# Tb927.1.4340 Uncharacterized protein in Trypanosoma brucei

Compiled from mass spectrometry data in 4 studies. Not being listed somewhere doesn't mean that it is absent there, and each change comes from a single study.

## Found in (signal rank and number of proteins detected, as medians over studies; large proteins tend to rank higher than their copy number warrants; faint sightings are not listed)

  bloodstream-form parasites (Trypanosoma brucei brucei with Mus musculus): #1700 of 5300 (1 study)
  cultured cells: #1700 of 3600 (2 studies, 1600 to 1800)
  bloodstream form: #2500 of 3900 (1 study)